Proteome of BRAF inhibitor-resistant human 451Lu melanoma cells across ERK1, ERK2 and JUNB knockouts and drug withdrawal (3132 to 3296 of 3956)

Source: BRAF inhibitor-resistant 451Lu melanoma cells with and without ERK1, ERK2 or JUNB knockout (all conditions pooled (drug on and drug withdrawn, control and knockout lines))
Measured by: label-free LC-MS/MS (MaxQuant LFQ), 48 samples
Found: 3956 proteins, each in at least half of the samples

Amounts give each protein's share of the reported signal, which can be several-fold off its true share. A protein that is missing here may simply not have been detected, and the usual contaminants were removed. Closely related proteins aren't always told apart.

| rank | gene | accession | description | share (ppm) | detected in |
| --- | --- | --- | --- | --- | --- |
| 3132 | HMGCL | P35914 | Hydroxymethylglutaryl-CoA lyase, mitochondrial | 18 | 35/48 |
| 3133 | CPT1A | P50416 | Carnitine O-palmitoyltransferase 1, liver isoform | 18 | 42/48 |
| 3134 | PEX11B | O96011 | Peroxisomal membrane protein 11B | 18 | 39/48 |
| 3135 | DCBLD2 | Q96PD2 | Discoidin, CUB and LCCL domain-containing protein 2 | 18 | 41/48 |
| 3136 | CNBP | P62633 | CCHC-type zinc finger nucleic acid binding protein | 18 | 44/48 |
| 3137 | MFGE8 | Q08431 | Lactadherin | 18 | 33/48 |
| 3138 | PLA2G15 | Q8NCC3 | Lysosomal phospholipase A and acyltransferase | 18 | 25/48 |
| 3139 | USP9X | Q93008 | Ubiquitin carboxyl-terminal hydrolase 9X | 18 | 43/48 |
| 3140 | ESS2 | Q96DF8 | Splicing factor ESS-2 homolog | 18 | 48/48 |
| 3141 | PCYOX1L | Q8NBM8 | Prenylcysteine oxidase 1-like | 18 | 37/48 |
| 3142 | TMEM192 | Q8IY95 | Transmembrane protein 192 | 18 | 37/48 |
| 3143 | ARFIP1 | P53367 | Arfaptin-1 | 18 | 41/48 |
| 3144 | NUBP1 | P53384 | Cytosolic Fe-S cluster assembly factor NUBP1 | 18 | 41/48 |
| 3145 | TOLLIP | Q9H0E2 | Toll-interacting protein | 18 | 46/48 |
| 3146 | BABAM1 | Q9NWV8 | BRISC and BRCA1-A complex member 1 | 18 | 47/48 |
| 3147 | RACGAP1 | Q9H0H5 | Rac GTPase-activating protein 1 | 18 | 33/48 |
| 3148 | EIF1AD | Q8N9N8 | Probable RNA-binding protein EIF1AD | 18 | 36/48 |
| 3149 | WDR81 | Q562E7 | WD repeat-containing protein 81 | 18 | 35/48 |
| 3150 | PFKFB2 | O60825 | 6-phosphofructo-2-kinase/fructose-2,6-bisphosphatase 2 | 18 | 41/48 |
| 3151 | PLK1 | P53350 | Serine/threonine-protein kinase PLK1 | 17 | 36/48 |
| 3152 | DNAJC19 | Q96DA6 | Mitochondrial import inner membrane translocase subunit TIM14 | 17 | 30/48 |
| 3153 | ZCCHC3 | Q9NUD5 | Zinc finger CCHC domain-containing protein 3 | 17 | 42/48 |
| 3154 | DHX8 | Q14562 | ATP-dependent RNA helicase DHX8 | 17 | 35/48 |
| 3155 | CCDC6 | Q16204 | Coiled-coil domain-containing protein 6 | 17 | 43/48 |
| 3156 | FYCO1 | Q9BQS8 | FYVE and coiled-coil domain-containing protein 1 | 17 | 40/48 |
| 3157 | GM2A | P17900 | Ganglioside GM2 activator | 17 | 33/48 |
| 3158 | GNB4 | Q9HAV0 | Guanine nucleotide-binding protein subunit beta-4 | 17 | 26/48 |
| 3159 | CCDC93 | Q567U6 | Coiled-coil domain-containing protein 93 | 17 | 48/48 |
| 3160 | ABCB8 | Q9NUT2 | Mitochondrial potassium channel ATP-binding subunit | 17 | 47/48 |
| 3161 | CTH | P32929 | Cystathionine gamma-lyase | 17 | 45/48 |
| 3162 | TMEM30A | Q9NV96 | Cell cycle control protein 50A | 17 | 46/48 |
| 3163 | POFUT2 | Q9Y2G5 | GDP-fucose protein O-fucosyltransferase 2 | 17 | 46/48 |
| 3164 | MTPAP | Q9NVV4 | Poly(A) RNA polymerase, mitochondrial | 17 | 36/48 |
| 3165 | ATXN2 | Q99700 | Ataxin-2 | 17 | 45/48 |
| 3166 | CAMLG | P49069 | Guided entry of tail-anchored proteins factor CAMLG | 17 | 36/48 |
| 3167 | NCAPG | Q9BPX3 | Condensin complex subunit 3 | 17 | 43/48 |
| 3168 | VMA22 | Q96NT0 | Vacuolar ATPase assembly protein VMA22 | 17 | 44/48 |
| 3169 | C9orf78 | Q9NZ63 | Splicing factor C9orf78 | 17 | 37/48 |
| 3170 | MIOS | Q9NXC5 | GATOR2 complex protein MIOS | 17 | 26/48 |
| 3171 | KCT2 | Q8NC54 | Keratinocyte-associated transmembrane protein 2 | 17 | 43/48 |
| 3172 | NF1 | P21359 | Neurofibromin | 17 | 42/48 |
| 3173 | TAF10 | Q12962 | Transcription initiation factor TFIID subunit 10 | 17 | 47/48 |
| 3174 | PATL1 | Q86TB9 | Protein PAT1 homolog 1 | 17 | 41/48 |
| 3175 | ZNF148 | Q9UQR1 | Zinc finger protein 148 | 17 | 47/48 |
| 3176 | POLR3E | Q9NVU0 | DNA-directed RNA polymerase III subunit RPC5 | 17 | 43/48 |
| 3177 | ARID1B | Q8NFD5 | AT-rich interactive domain-containing protein 1B | 17 | 40/48 |
| 3178 | VPS18 | Q9P253 | Vacuolar protein sorting-associated protein 18 homolog | 17 | 46/48 |
| 3179 | VPS26B | Q4G0F5 | Vacuolar protein sorting-associated protein 26B | 17 | 42/48 |
| 3180 | NDC1 | Q9BTX1 | Nucleoporin NDC1 | 17 | 28/48 |
| 3181 | CEP41 | Q9BYV8 | Centrosomal protein of 41 kDa | 17 | 41/48 |
| 3182 | TOMM6 | Q96B49 | Mitochondrial import receptor subunit TOM6 homolog | 17 | 29/48 |
| 3183 | TAB1 | Q15750 | TGF-beta-activated kinase 1 and MAP3K7-binding protein 1 | 17 | 44/48 |
| 3184 | CDK12 | Q9NYV4 | Cyclin-dependent kinase 12 | 17 | 47/48 |
| 3185 | AEBP1 | Q8IUX7 | Adipocyte enhancer-binding protein 1 | 17 | 42/48 |
| 3186 | DPP9 | Q86TI2 | Dipeptidyl peptidase 9 | 17 | 46/48 |
| 3187 | USP8 | P40818 | Ubiquitin carboxyl-terminal hydrolase 8 | 17 | 42/48 |
| 3188 | CALCOCO2 | Q13137 | Calcium-binding and coiled-coil domain-containing protein 2 | 17 | 41/48 |
| 3189 | INCENP | Q9NQS7 | Inner centromere protein | 17 | 41/48 |
| 3190 | ARRB2 | P32121 | Beta-arrestin-2 | 17 | 46/48 |
| 3191 | FMN1 | Q68DA7 | Formin-1 | 17 | 34/48 |
| 3192 | IWS1 | Q96ST2 | Protein IWS1 homolog | 17 | 43/48 |
| 3193 | SGPL1 | O95470 | Sphingosine-1-phosphate lyase 1 | 17 | 32/48 |
| 3194 | RPUSD2 | Q8IZ73 | Pseudouridylate synthase RPUSD2 | 17 | 47/48 |
| 3195 | CLDND1 | Q9NY35 | Claudin domain-containing protein 1 | 17 | 41/48 |
| 3196 | NEK9 | Q8TD19 | Serine/threonine-protein kinase Nek9 | 17 | 45/48 |
| 3197 | ARMC8 | Q8IUR7 | Armadillo repeat-containing protein 8 | 17 | 45/48 |
| 3198 | PRIM1 | P49642 | DNA primase small subunit | 17 | 44/48 |
| 3199 | NFXL1 | Q6ZNB6 | NF-X1-type zinc finger protein NFXL1 | 17 | 38/48 |
| 3200 | RSRC2 | Q7L4I2 | Arginine/serine-rich coiled-coil protein 2 | 17 | 42/48 |
| 3201 | PAK4 | O96013 | Serine/threonine-protein kinase PAK 4 | 17 | 40/48 |
| 3202 | DDX28 | Q9NUL7 | Probable ATP-dependent RNA helicase DDX28 | 17 | 45/48 |
| 3203 | MRPS18A | Q9NVS2 | Large ribosomal subunit protein mL66 | 17 | 45/48 |
| 3204 | CDH1 | P12830 | Cadherin-1 | 17 | 31/48 |
| 3205 | NFYA | P23511 | Nuclear transcription factor Y subunit alpha | 17 | 43/48 |
| 3206 | KIF20A | O95235 | Kinesin-like protein KIF20A | 16 | 41/48 |
| 3207 | RBMXL1 | Q96E39 | RNA binding motif protein, X-linked-like-1 | 16 | 35/48 |
| 3208 | COBLL1 | Q53SF7 | Cordon-bleu protein-like 1 | 16 | 42/48 |
| 3209 | SSU72 | Q9NP77 | RNA polymerase II subunit A C-terminal domain phosphatase SSU72 | 16 | 35/48 |
| 3210 | SLC35F2 | Q8IXU6 | Solute carrier family 35 member F2 | 16 | 47/48 |
| 3211 | MLLT1 | Q03111 | Protein ENL | 16 | 38/48 |
| 3212 | RABL3 | Q5HYI8 | Rab-like protein 3 | 16 | 47/48 |
| 3213 | NIP7 | Q9Y221 | 60S ribosome subunit biogenesis protein NIP7 homolog | 16 | 26/48 |
| 3214 | AK6 | Q9Y3D8 | Adenylate kinase isoenzyme 6 | 16 | 48/48 |
| 3215 | RDH13 | Q8NBN7 | Retinol dehydrogenase 13 | 16 | 32/48 |
| 3216 | ARHGEF40 | Q8TER5 | Rho guanine nucleotide exchange factor 40 | 16 | 42/48 |
| 3217 | PRPSAP1 | Q14558 | Phosphoribosyl pyrophosphate synthase-associated protein 1 | 16 | 45/48 |
| 3218 | KNTC1 | P50748 | Kinetochore-associated protein 1 | 16 | 42/48 |
| 3219 | DLGAP5 | Q15398 | Disks large-associated protein 5 | 16 | 36/48 |
| 3220 | EPB41L5 | Q9HCM4 | Band 4.1-like protein 5 | 16 | 46/48 |
| 3221 | SCAF1 | Q9H7N4 | Splicing factor, arginine/serine-rich 19 | 16 | 40/48 |
| 3222 | GPATCH8 | Q9UKJ3 | G patch domain-containing protein 8 | 16 | 45/48 |
| 3223 | ATP6AP1 | Q15904 | V-type proton ATPase subunit S1 | 16 | 44/48 |
| 3224 | RIOX2 | Q8IUF8 | Ribosomal oxygenase 2 | 16 | 40/48 |
| 3225 | ZFP91 | Q96JP5 | E3 ubiquitin-protein ligase ZFP91 | 16 | 48/48 |
| 3226 | GLA | P06280 | Alpha-galactosidase A | 16 | 36/48 |
| 3227 | UBXN7 | O94888 | UBX domain-containing protein 7 | 16 | 40/48 |
| 3228 | ORC2 | Q13416 | Origin recognition complex subunit 2 | 16 | 48/48 |
| 3229 | ELP2 | Q6IA86 | Elongator complex protein 2 | 16 | 41/48 |
| 3230 | MTCL2 | O94964 | Microtubule cross-linking factor 2 | 16 | 41/48 |
| 3231 | GSS | P48637 | Glutathione synthetase | 16 | 40/48 |
| 3232 | ST7 | Q9NRC1 | Suppressor of tumorigenicity 7 protein | 16 | 41/48 |
| 3233 | PECR | Q9BY49 | Peroxisomal trans-2-enoyl-CoA reductase | 16 | 36/48 |
| 3234 | CXXC1 | Q9P0U4 | CXXC-type zinc finger protein 1 | 16 | 42/48 |
| 3235 | GPHN | Q9NQX3 | Gephyrin | 16 | 45/48 |
| 3236 | SLC39A6 | Q13433 | Zinc transporter ZIP6 | 16 | 38/48 |
| 3237 | CTDP1 | Q9Y5B0 | RNA polymerase II subunit A C-terminal domain phosphatase | 16 | 48/48 |
| 3238 | LUC7L | Q9NQ29 | Putative RNA-binding protein Luc7-like 1 | 16 | 35/48 |
| 3239 | MCAT | Q8IVS2 | Malonyl-CoA-acyl carrier protein transacylase, mitochondrial | 16 | 40/48 |
| 3240 | EXOSC1 | Q9Y3B2 | Exosome complex component CSL4 | 16 | 44/48 |
| 3241 | NEPRO | Q6NW34 | Nucleolus and neural progenitor protein | 16 | 45/48 |
| 3242 | CEBPB | P17676 | CCAAT/enhancer-binding protein beta | 16 | 26/48 |
| 3243 | PDPR | Q8NCN5 | Pyruvate dehydrogenase phosphatase regulatory subunit, mitochondrial | 16 | 48/48 |
| 3244 | PIKFYVE | Q9Y2I7 | 1-phosphatidylinositol 3-phosphate 5-kinase | 16 | 48/48 |
| 3245 | PNKP | Q96T60 | Bifunctional polynucleotide phosphatase/kinase | 16 | 37/48 |
| 3246 | YBEY | P58557 | Endoribonuclease YbeY | 16 | 42/48 |
| 3247 | RRP36 | Q96EU6 | Ribosomal RNA processing protein 36 homolog | 16 | 40/48 |
| 3248 | NDUFB9 | Q9Y6M9 | NADH dehydrogenase [ubiquinone] 1 beta subcomplex subunit 9 | 16 | 34/48 |
| 3249 | BAZ2A | Q9UIF9 | Bromodomain adjacent to zinc finger domain protein 2A | 16 | 44/48 |
| 3250 | NRP2 | O60462 | Neuropilin-2 | 16 | 32/48 |
| 3251 | PPP1R21 | Q6ZMI0 | Protein phosphatase 1 regulatory subunit 21 | 16 | 31/48 |
| 3252 | CGN | Q9P2M7 | Cingulin | 16 | 24/48 |
| 3253 | MED4 | Q9NPJ6 | Mediator of RNA polymerase II transcription subunit 4 | 16 | 40/48 |
| 3254 | TAMM41 | Q96BW9 | Phosphatidate cytidylyltransferase, mitochondrial | 16 | 42/48 |
| 3255 | MTFR1 | Q15390 | Mitochondrial fission regulator 1 | 16 | 48/48 |
| 3256 | PSMF1 | Q92530 | Proteasome inhibitor PI31 subunit | 15 | 36/48 |
| 3257 | POLB | P06746 | DNA polymerase beta | 15 | 33/48 |
| 3258 | RELCH | Q9P260 | RAB11-binding protein RELCH | 15 | 39/48 |
| 3259 | PRXL2A | Q9BRX8 | Peroxiredoxin-like 2A | 15 | 37/48 |
| 3260 | GNB1L | Q9BYB4 | Guanine nucleotide-binding protein subunit beta-like protein 1 | 15 | 31/48 |
| 3261 | BAG5 | Q9UL15 | BAG family molecular chaperone regulator 5 | 15 | 34/48 |
| 3262 | CHTOP | Q9Y3Y2 | Chromatin target of PRMT1 protein | 15 | 34/48 |
| 3263 | ARGLU1 | Q9NWB6 | Arginine and glutamate-rich protein 1 | 15 | 25/48 |
| 3264 | EHBP1 | Q8NDI1 | EH domain-binding protein 1 | 15 | 42/48 |
| 3265 | TOMM5 | Q8N4H5 | Mitochondrial import receptor subunit TOM5 homolog | 15 | 28/48 |
| 3266 | GLTP | Q9NZD2 | Glycolipid transfer protein | 15 | 33/48 |
| 3267 | ZNF593 | O00488 | Zinc finger protein 593 | 15 | 38/48 |
| 3268 | JMJD6 | Q6NYC1 | Bifunctional arginine demethylase and lysyl-hydroxylase JMJD6 | 15 | 44/48 |
| 3269 | SDC1 | P18827 | Syndecan-1 | 15 | 25/48 |
| 3270 | AKAP11 | Q9UKA4 | A-kinase anchor protein 11 | 15 | 37/48 |
| 3271 | SPRYD4 | Q8WW59 | SPRY domain-containing protein 4 | 15 | 30/48 |
| 3272 | ARID2 | Q68CP9 | AT-rich interactive domain-containing protein 2 | 15 | 34/48 |
| 3273 | GPX1 | P07203 | Glutathione peroxidase 1 | 15 | 36/48 |
| 3274 | COQ3 | Q9NZJ6 | Ubiquinone biosynthesis O-methyltransferase, mitochondrial | 15 | 42/48 |
| 3275 | KIF13B | Q9NQT8 | Kinesin-like protein KIF13B | 15 | 45/48 |
| 3276 | LARP4B | Q92615 | La-related protein 4B | 15 | 36/48 |
| 3277 | CDCA3 | Q99618 | Cell division cycle-associated protein 3 | 15 | 42/48 |
| 3278 | PLD3 | Q8IV08 | 5'-3' exonuclease PLD3 | 15 | 36/48 |
| 3279 | SUGP1 | Q8IWZ8 | SURP and G-patch domain-containing protein 1 | 15 | 38/48 |
| 3280 | NIF3L1 | Q9GZT8 | NIF3-like protein 1 | 15 | 43/48 |
| 3281 | MARS2 | Q96GW9 | Methionine--tRNA ligase, mitochondrial | 15 | 35/48 |
| 3282 | MARK2 | Q7KZI7 | Serine/threonine-protein kinase MARK2 | 15 | 45/48 |
| 3283 | MRGBP | Q9NV56 | MRG/MORF4L-binding protein | 15 | 47/48 |
| 3284 | PTCD1 | O75127 | Pentatricopeptide repeat-containing protein 1, mitochondrial | 15 | 45/48 |
| 3285 | RREB1 | Q92766 | Ras-responsive element-binding protein 1 | 15 | 33/48 |
| 3286 | DAG1 | Q14118 | Dystroglycan 1 | 15 | 38/48 |
| 3287 | UBE2Z | Q9H832 | Ubiquitin-conjugating enzyme E2 Z | 15 | 34/48 |
| 3288 | GGA3 | Q9NZ52 | ADP-ribosylation factor-binding protein GGA3 | 15 | 39/48 |
| 3289 | SDHC | Q99643 | Succinate dehydrogenase cytochrome b560 subunit, mitochondrial | 15 | 36/48 |
| 3290 | SEC16A | O15027 | Protein transport protein Sec16A | 15 | 39/48 |
| 3291 | QDPR | P09417 | Dihydropteridine reductase | 15 | 35/48 |
| 3292 | CRELD1 | Q96HD1 | Protein disulfide isomerase CRELD1 | 15 | 47/48 |
| 3293 | VPS26C | O14972 | Vacuolar protein sorting-associated protein 26C | 15 | 46/48 |
| 3294 | COG7 | P83436 | Conserved oligomeric Golgi complex subunit 7 | 15 | 25/48 |
| 3295 | PCYT2 | Q99447 | Ethanolamine-phosphate cytidylyltransferase | 15 | 34/48 |
| 3296 | AP3S1 | Q92572 | AP-3 complex subunit sigma-1 | 15 | 41/48 |